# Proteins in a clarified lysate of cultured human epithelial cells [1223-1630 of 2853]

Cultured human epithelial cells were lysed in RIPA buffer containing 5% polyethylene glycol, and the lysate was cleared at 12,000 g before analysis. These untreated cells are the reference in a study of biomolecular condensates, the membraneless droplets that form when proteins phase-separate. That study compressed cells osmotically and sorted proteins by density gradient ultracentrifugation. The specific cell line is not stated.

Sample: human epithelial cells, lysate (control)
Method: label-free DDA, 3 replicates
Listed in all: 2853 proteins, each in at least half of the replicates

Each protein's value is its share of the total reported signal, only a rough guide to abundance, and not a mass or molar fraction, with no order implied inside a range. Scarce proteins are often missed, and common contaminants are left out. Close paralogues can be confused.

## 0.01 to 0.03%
ABCF3 ATP-binding cassette sub-family F member 3
ACIN1 Apoptotic chromatin condensation inducer in the nucleus
ACP1 Low molecular weight phosphotyrosine protein phosphatase
ACTR1B Beta-centractin
ADGRE5 Adhesion G protein-coupled receptor E5
ADH5 Alcohol dehydrogenase class-3
ADISSP Adipose-secreted signaling protein
AHNAK2 Protein AHNAK2
AIFM1 Apoptosis-inducing factor 1, mitochondrial
ALDH18A1 Delta-1-pyrroline-5-carboxylate synthase
ALDH1B1 Aldehyde dehydrogenase X, mitochondrial
ALDH7A1 Alpha-aminoadipic semialdehyde dehydrogenase
ANLN Anillin
API5 Apoptosis inhibitor 5
ARF6 ADP-ribosylation factor 6
ARL8B ADP-ribosylation factor-like protein 8B
ARPC4 Actin-related protein 2/3 complex subunit 4
ASL Argininosuccinate lyase
ASMTL Probable bifunctional dTTP/UTP pyrophosphatase/methyltransferase protein
ATP13A1 Endoplasmic reticulum transmembrane helix translocase
ATP5MG ATP synthase F(0) complex subunit g, mitochondrial
ATXN2L Ataxin-2-like protein
BAG2 BAG family molecular chaperone regulator 2
BAIAP2L1 BAR/IMD domain-containing adapter protein 2-like 1
BCAM Basal cell adhesion molecule
BCS1L Mitochondrial chaperone BCS1
BLVRA Biliverdin reductase A
BLVRB Flavin reductase (NADPH)
BPNT1 3'(2'),5'-bisphosphate nucleotidase 1
BRAT1 Integrator complex assembly factor BRAT1
BUD31 Protein BUD31 homolog
BZW1 eIF5-mimic protein 2
C3 Complement C3
CAPN1 Calpain-1 catalytic subunit
CARM1 Histone-arginine methyltransferase CARM1
CBFB Core-binding factor subunit beta
CBR3 Carbonyl reductase [NADPH] 3
CCS Copper chaperone for superoxide dismutase
CD2BP2 CD2 antigen cytoplasmic tail-binding protein 2
CD55 Complement decay-accelerating factor
CDK1 Cyclin-dependent kinase 1
CDKL1 Cyclin-dependent kinase-like 1
CHCHD3 MICOS complex subunit MIC19
CHD4 Chromodomain-helicase-DNA-binding protein 4
CLPTM1 Putative lipid scramblase CLPTM1
CNOT9 CCR4-NOT transcription complex subunit 9
COPG1 Coatomer subunit gamma-1
COPS3 COP9 signalosome complex subunit 3
CORO1B Coronin-1B
COX20 Cytochrome c oxidase assembly protein COX20, mitochondrial
COX6B1 Cytochrome c oxidase subunit 6B1
COX6C Cytochrome c oxidase subunit 6C
CPSF2 Cleavage and polyadenylation specificity factor subunit 2
CPSF6 Cleavage and polyadenylation specificity factor subunit 6
CPSF7 Cleavage and polyadenylation specificity factor subunit 7
CRLF3 Cytokine receptor-like factor 3
CSDE1 Cold shock domain-containing protein E1
CT45A2/CT45A9/CT45A8/… Cancer/testis antigen family 45 member A2
CTBP2 C-terminal-binding protein 2
CTNNB1 Catenin beta-1
CTNND1 Catenin delta-1
CTPS1 CTP synthase 1
CTR9 RNA polymerase-associated protein CTR9 homolog
CTSC Dipeptidyl peptidase 1
CWC15 Spliceosome-associated protein CWC15 homolog
CZIB CXXC motif containing zinc binding protein
DAP3 Small ribosomal subunit protein mS29
DDX24 ATP-dependent RNA helicase DDX24
DDX42 ATP-dependent RNA helicase DDX42
DEK Protein DEK
DENR Density-regulated protein
DERL1 Derlin-1
DHRS7 Dehydrogenase/reductase SDR family member 7
DSG2 Desmoglein-2
DSP Desmoplakin
DTD1 D-aminoacyl-tRNA deacylase 1
DTYMK Thymidylate kinase
DYNC1I2 Cytoplasmic dynein 1 intermediate chain 2
EBP 3-beta-hydroxysteroid-Delta(8),Delta(7)-isomerase
ECD Protein ecdysoneless homolog
EHD2 EH domain-containing protein 2
EIF3J Eukaryotic translation initiation factor 3 subunit J
EIF4A3 Eukaryotic initiation factor 4A-III
EMC1 ER membrane protein complex subunit 1
EML4 Echinoderm microtubule-associated protein-like 4
ENDOD1 Endonuclease domain-containing 1 protein
EXOSC7 Exosome complex component RRP42
F11R Junctional adhesion molecule A
FAM98A Protein FAM98A
FAM98B Protein FAM98B
FERMT2 Fermitin family homolog 2
FIS1 Mitochondrial fission 1 protein
FKBP15 FK506-binding protein 15
FKBP2 Peptidyl-prolyl cis-trans isomerase FKBP2
FKBP5 Peptidyl-prolyl cis-trans isomerase FKBP5
FKBP9 Peptidyl-prolyl cis-trans isomerase FKBP9
FNTA Protein farnesyltransferase/geranylgeranyltransferase type-1 subunit alpha
FTSJ3 pre-rRNA 2'-O-ribose RNA methyltransferase FTSJ3
FXR2 RNA-binding protein FXR2
GATD3 Glutamine amidotransferase-like class 1 domain-containing protein 3, mitochondrial
GBA1 Lysosomal acid glucosylceramidase
GLRX Glutaredoxin-1
GMFB Glia maturation factor beta
GMPPA Mannose-1-phosphate guanylyltransferase regulatory subunit alpha
GNS N-acetylglucosamine-6-sulfatase
GSTK1 Glutathione S-transferase kappa 1
HDAC1 Histone deacetylase 1
HDGFL2 Hepatoma-derived growth factor-related protein 2
HEATR3 HEAT repeat-containing protein 3
HEXB Beta-hexosaminidase subunit beta
HK1 Hexokinase-1
HLA-B HLA class I histocompatibility antigen, B alpha chain
HMGCS1 Hydroxymethylglutaryl-CoA synthase, cytoplasmic
HP1BP3 Heterochromatin protein 1-binding protein 3
HSD17B12 Very-long-chain 3-oxoacyl-CoA reductase
IDE Insulin-degrading enzyme
IDH3B Isocitrate dehydrogenase [NAD] subunit beta, mitochondrial
IDH3G Isocitrate dehydrogenase [NAD] subunit gamma, mitochondrial
IGF2R Cation-independent mannose-6-phosphate receptor
ILVBL 2-hydroxyacyl-CoA lyase 2
IMUP Immortalization up-regulated protein
JPT1 Jupiter microtubule associated homolog 1
KPNA3 Importin subunit alpha-4
LRRC47 Leucine-rich repeat-containing protein 47
LSM12 Protein LSM12
LSM2 U6 snRNA-associated Sm-like protein LSm2
MAPK14 Mitogen-activated protein kinase 14
MAVS Mitochondrial antiviral-signaling protein
MEAK7 MTOR-associated protein MEAK7
MET Hepatocyte growth factor receptor
MIA3 Transport and Golgi organization protein 1 homolog
MKI67 Proliferation marker protein Ki-67
MOB1B/MOB1A MOB kinase activator 1B
MPDU1 Mannose-P-dolichol utilization defect 1 protein
MRE11 Double-strand break repair protein MRE11
MRPL22 Large ribosomal subunit protein uL22m
MRPL23 Large ribosomal subunit protein uL23m
MRPL37 Large ribosomal subunit protein mL37
MRPL49 Large ribosomal subunit protein mL49
MRPS35 Small ribosomal subunit protein mS35
MRTO4 mRNA turnover protein 4 homolog
MTCH2 Mitochondrial carrier homolog 2
MTREX Exosome RNA helicase MTR4
MYG1 MYG1 exonuclease
NANS N-acetylneuraminate-9-phosphate synthase
NAT10 RNA cytidine acetyltransferase
NCEH1 Neutral cholesterol ester hydrolase 1
NCSTN Nicastrin
NDUFA8 NADH dehydrogenase [ubiquinone] 1 alpha subcomplex subunit 8
NDUFB9 NADH dehydrogenase [ubiquinone] 1 beta subcomplex subunit 9
NDUFS6 NADH dehydrogenase [ubiquinone] iron-sulfur protein 6, mitochondrial
NDUFV1 NADH dehydrogenase [ubiquinone] flavoprotein 1, mitochondrial
NIF3L1 NIF3-like protein 1
NMD3 60S ribosomal export protein NMD3
NOP56 Nucleolar protein 56
NOP9 Nucleolar protein 9
NPC1 NPC intracellular cholesterol transporter 1
NSF Vesicle-fusing ATPase
NSUN5 28S rRNA (cytosine-C(5))-methyltransferase
NUCB2 Nucleobindin-2
NUDT21 Cleavage and polyadenylation specificity factor subunit 5
NUDT5 ADP-sugar pyrophosphatase
NUMA1 Nuclear mitotic apparatus protein 1
NUMB Protein numb homolog
NUP107 Nuclear pore complex protein Nup107
NUP155 Nuclear pore complex protein Nup155
NUP205 Nuclear pore complex protein Nup205
OGDH 2-oxoglutarate dehydrogenase complex component E1
OSBP Oxysterol-binding protein 1
OSBPL9 Oxysterol-binding protein-related protein 9
OTUD6B Deubiquitinase OTUD6B
OXSR1 Serine/threonine-protein kinase OSR1
PALM2AKAP2 PALM2-AKAP2 fusion protein
PCYT1A Choline-phosphate cytidylyltransferase A
PDS5A Sister chromatid cohesion protein PDS5 homolog A
PFKM ATP-dependent 6-phosphofructokinase, muscle type
PHGDH D-3-phosphoglycerate dehydrogenase
PITPNB Phosphatidylinositol transfer protein beta isoform
PLIN2 Perilipin-2
PMPCB Mitochondrial-processing peptidase subunit beta
POP1 Ribonucleases P/MRP protein subunit POP1
PPP1CB Serine/threonine-protein phosphatase PP1-beta catalytic subunit
PPP1R7 Protein phosphatase 1 regulatory subunit 7
PPP2R5E Serine/threonine-protein phosphatase 2A 56 kDa regulatory subunit epsilon isoform
PPP3CA Protein phosphatase 3 catalytic subunit alpha
PPP4C Serine/threonine-protein phosphatase 4 catalytic subunit
PPP6C Serine/threonine-protein phosphatase 6 catalytic subunit
PRNP Major prion protein
PRPF4 U4/U6 small nuclear ribonucleoprotein Prp4
PRRC2A Protein PRRC2A
PSMA3 Proteasome subunit alpha type-3
PSMB1 Proteasome subunit beta type-1
PSMB4 Proteasome subunit beta type-4
PSMB8 Proteasome subunit beta type-8
PSMC3 26S proteasome regulatory subunit 6A
PSMD10 26S proteasome non-ATPase regulatory subunit 10
PSMD14 26S proteasome non-ATPase regulatory subunit 14
PSMD5 26S proteasome non-ATPase regulatory subunit 5
PSME3 Proteasome activator complex subunit 3
PUS1 Pseudouridylate synthase 1 homolog
PUS7 Pseudouridylate synthase 7 homolog
RALY RNA-binding protein Raly
RANBP3 Ran-binding protein 3
RCC1 Regulator of chromosome condensation
RCC2 Protein RCC2
RDH11 Retinol dehydrogenase 11
RDH13 Retinol dehydrogenase 13
RFC5 Replication factor C subunit 5
RNPS1 RNA-binding protein with serine-rich domain 1
RO60 RNA-binding protein RO60
RPP30 Ribonuclease P protein subunit p30
RRS1 Ribosome biogenesis regulatory protein homolog
SAE1 SUMO-activating enzyme subunit 1
SAFB Scaffold attachment factor B1
SARNP SAP domain-containing ribonucleoprotein
SCAMP1 Secretory carrier-associated membrane protein 1
SCAMP4 Secretory carrier-associated membrane protein 4
SCARB1 Scavenger receptor class B member 1
SDSL Serine dehydratase-like
SEC24D Protein transport protein Sec24D
SERPINB1 Leukocyte elastase inhibitor
SERPINB6 Serpin B6
SF3B6 Splicing factor 3B subunit 6
SH3BGRL Adapter SH3BGRL
SHCBP1 SHC SH2 domain-binding protein 1
SHMT1 Serine hydroxymethyltransferase, cytosolic
SLC25A13 Electrogenic aspartate/glutamate antiporter SLC25A13, mitochondrial
SLC25A22 Mitochondrial glutamate carrier 1
SLC4A1AP Kanadaptin
SLC7A5 Large neutral amino acids transporter small subunit 1
SMC1A Structural maintenance of chromosomes protein 1A
SNRNP70 U1 small nuclear ribonucleoprotein 70 kDa
SPAG9 C-Jun-amino-terminal kinase-interacting protein 4
SRP19 Signal recognition particle 19 kDa protein
STAT3 Signal transducer and activator of transcription
STAU1 Double-stranded RNA-binding protein Staufen homolog 1
SUCLG2 Succinate--CoA ligase [GDP-forming] subunit beta, mitochondrial
SUGT1 Protein SGT1 homolog
SUN2 SUN domain-containing protein 2
SWAP70 Switch-associated protein 70
SYNJ2BP Synaptojanin-2-binding protein
TACC2 Transforming acidic coiled-coil-containing protein 2
TARS2 Threonine--tRNA ligase, mitochondrial
TBL3 Transducin beta-like protein 3
TES Testin
TFAM Transcription factor A, mitochondrial
TGM2 Protein-glutamine gamma-glutamyltransferase 2
TIMM29 Mitochondrial import inner membrane translocase subunit Tim29
TIMM9 Mitochondrial import inner membrane translocase subunit Tim9
TIPRL TIP41-like protein
TMED2 Transmembrane emp24 domain-containing protein 2
TMED9 Transmembrane emp24 domain-containing protein 9
TNS3 Tensin-3
TOMM20 Mitochondrial import receptor subunit TOM20 homolog
TOMM5 Mitochondrial import receptor subunit TOM5 homolog
TOP2A DNA topoisomerase 2-alpha
TPP2 Tripeptidyl-peptidase 2
TRIP10 Cdc42-interacting protein 4
TSR1 Pre-rRNA-processing protein TSR1 homolog
TTC1 Tetratricopeptide repeat protein 1
TWF1 Twinfilin-1
TWF2 Twinfilin-2
UAP1 UDP-N-acetylhexosamine pyrophosphorylase
UBAP2L Ubiquitin-associated protein 2-like
UBE2I SUMO-conjugating enzyme UBC9
UBE2O (E3-independent) E2 ubiquitin-conjugating enzyme
UBE2V1 Ubiquitin-conjugating enzyme E2 variant 1
UCHL5 Ubiquitin carboxyl-terminal hydrolase isozyme L5
UFL1 E3 UFM1-protein ligase 1
UHRF1 E3 ubiquitin-protein ligase UHRF1
UPF1 Regulator of nonsense transcripts 1
USP39 Ubiquitin carboxyl-terminal hydrolase 39
UTP4 U3 small nucleolar RNA-associated protein 4 homolog
UTRN Utrophin
VPS26A Vacuolar protein sorting-associated protein 26A
WDR77 Methylosome protein WDR77
WTAP Pre-mRNA-splicing regulator WTAP
YKT6 Synaptobrevin homolog YKT6
ZFR Zinc finger RNA-binding protein

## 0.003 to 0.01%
ACTR2 Actin-related protein 2
AHCYL2 Adenosylhomocysteinase 3
ANXA4 Annexin A4
AP3D1 AP-3 complex subunit delta-1
ARF5 ADP-ribosylation factor 5
ARFIP1 Arfaptin-1
ARPC5 Actin-related protein 2/3 complex subunit 5
ATP6V0D1 V-type proton ATPase subunit d 1
ATP6V1B2 V-type proton ATPase subunit B, brain isoform
BTF3L4 Transcription factor BTF3 homolog 4
CHERP Calcium homeostasis endoplasmic reticulum protein
CLPX ATP-dependent clpX-like chaperone, mitochondrial
CNOT1 CCR4-NOT transcription complex subunit 1
COPG2 Coatomer subunit gamma-2
COPZ1 Coatomer subunit zeta-1
COX7A2L Cytochrome c oxidase subunit 7A2-like, mitochondrial
CPM Carboxypeptidase M
CRIP1 Cysteine-rich protein 1
CUL1 Cullin-1
CWC27 Spliceosome-associated protein CWC27 homolog
DCTN2 Dynactin subunit 2
DDX23 Probable ATP-dependent RNA helicase DDX23
DDX47 Probable ATP-dependent RNA helicase DDX47
DFFA DNA fragmentation factor subunit alpha
DIDO1 Death-inducer obliterator 1
DIP2B Disco-interacting protein 2 homolog B
DNAJB11 DnaJ homolog subfamily B member 11
DNPEP Aspartyl aminopeptidase
EEA1 Early endosome antigen 1
EEF1E1 Eukaryotic translation elongation factor 1 epsilon-1
EFHD2 EF-hand domain-containing protein D2
EGFR Epidermal growth factor receptor
EIF2B2 Translation initiation factor eIF2B subunit beta
EIF4G2 Eukaryotic translation initiation factor 4 gamma 2
EMG1 Ribosomal RNA small subunit methyltransferase NEP1
ERGIC1 Endoplasmic reticulum-Golgi intermediate compartment protein 1
ESF1 ESF1 homolog
EWSR1 RNA-binding protein EWS
EXOC1 Exocyst complex component 1
EXOC2 Exocyst complex component 2
FAM136A Protein FAM136A
G3BP2 Ras GTPase-activating protein-binding protein 2
GCDH Glutaryl-CoA dehydrogenase, mitochondrial
GOPC/ROS1 Golgi-associated PDZ and coiled-coil motif-containing protein
GSR Glutathione reductase, mitochondrial
HARS2 Histidine--tRNA ligase, mitochondrial
HDGF Hepatoma-derived growth factor
HSPA2 Heat shock-related 70 kDa protein 2
ICAM1 Intercellular adhesion molecule 1
ITGA3 Integrin alpha-3
KIFBP KIF-binding protein
LACTB2 Endoribonuclease LACTB2
LUC7L3 Luc7-like protein 3
LYAR Cell growth-regulating nucleolar protein
MAP2K1 Dual specificity mitogen-activated protein kinase kinase 1
MAP2K4 Dual specificity mitogen-activated protein kinase kinase 4
MCMBP Mini-chromosome maintenance complex-binding protein
MDC1 Mediator of DNA damage checkpoint protein 1
METTL1 tRNA (guanine-N(7)-)-methyltransferase
MRPS11 Small ribosomal subunit protein uS11m
MRPS23 Small ribosomal subunit protein mS23
MRPS34 Small ribosomal subunit protein mS34
MYO5A/MYO5B Unconventional myosin-Va
NAGK N-acetyl-D-glucosamine kinase
NCAPD2 Condensin complex subunit 1
NDUFB10 NADH dehydrogenase [ubiquinone] 1 beta subcomplex subunit 10
NTMT1 N-terminal Xaa-Pro-Lys N-methyltransferase 1
NUP133 Nuclear pore complex protein Nup133
NUP214 Nuclear pore complex protein Nup214
NUP88 Nuclear pore complex protein Nup88
P3H1 Prolyl 3-hydroxylase 1
P4HA1 Prolyl 4-hydroxylase subunit alpha-1
PAFAH1B3 Platelet-activating factor acetylhydrolase IB subunit alpha1
PALLD Palladin
PAPOLA Poly(A) polymerase alpha
PAPSS1 Bifunctional 3'-phosphoadenosine 5'-phosphosulfate synthase 1
PELP1 Proline-, glutamic acid- and leucine-rich protein 1
PFDN1 Prefoldin subunit 1
PGAM5 Serine/threonine-protein phosphatase PGAM5, mitochondrial
PHKA1 Phosphorylase b kinase regulatory subunit alpha, skeletal muscle isoform
PLCB3 1-phosphatidylinositol 4,5-bisphosphate phosphodiesterase beta-3
PLOD3 Multifunctional procollagen lysine hydroxylase and glycosyltransferase LH3
PNN Pinin
PNPT1 Polyribonucleotide nucleotidyltransferase 1, mitochondrial
PPP1R12A Protein phosphatase 1 regulatory subunit 12A
PRKRA Interferon-inducible double-stranded RNA-dependent protein kinase activator A
PSMD12 26S proteasome non-ATPase regulatory subunit 12
PTGR1 Prostaglandin reductase 1
PWP1 Periodic tryptophan protein 1 homolog
QTRT1 Queuine tRNA-ribosyltransferase catalytic subunit 1
QTRT2 Queuine tRNA-ribosyltransferase accessory subunit 2
RAD21 Double-strand-break repair protein rad21 homolog
RANBP2 E3 SUMO-protein ligase RanBP2
RBM4/RBM4B RNA-binding protein 4
RBM8A RNA-binding protein 8A
RNF114 E3 ubiquitin-protein ligase RNF114
RNF213 E3 ubiquitin-protein ligase RNF213
RPS6KA4 Ribosomal protein S6 kinase alpha-4
SCARB2 Lysosome membrane protein 2
SELENBP1 Methanethiol oxidase
SF3A1 Splicing factor 3A subunit 1
SH3GL1 Endophilin-A2
SIN3A Paired amphipathic helix protein Sin3a
SKIC2 Superkiller complex protein 2
SLC16A1 Monocarboxylate transporter 1
SLFN5 Schlafen family member 5
SMN1 Survival motor neuron protein
SNRNP40 U5 small nuclear ribonucleoprotein 40 kDa protein
SNRPB2 U2 small nuclear ribonucleoprotein B''
SNU13 NHP2-like protein 1
SNX2 Sorting nexin-2
SPAG5 Sperm-associated antigen 5
SRSF9 Serine/arginine-rich splicing factor 9
SUPT6H Transcription elongation factor SPT6
TCAF1 TRPM8 channel-associated factor 1
THUMPD1 THUMP domain-containing protein 1
TIA1 Nucleolysin TIA-1 isoform p40
TOMM34 Mitochondrial import receptor subunit TOM34
TOP2B DNA topoisomerase 2-beta
TRIP11 Thyroid receptor-interacting protein 11
TRMT10C tRNA methyltransferase 10 homolog C
TXLNA Alpha-taxilin
UBE4A Ubiquitin conjugation factor E4 A
UGGT1 UDP-glucose:glycoprotein glucosyltransferase 1
VPS4B Vacuolar protein sorting-associated protein 4B
VPS53 Vacuolar protein sorting-associated protein 53 homolog
WDHD1 WD repeat and HMG-box DNA-binding protein 1
YBX3 Y-box-binding protein 3
ZC3H15 Zinc finger CCCH domain-containing protein 15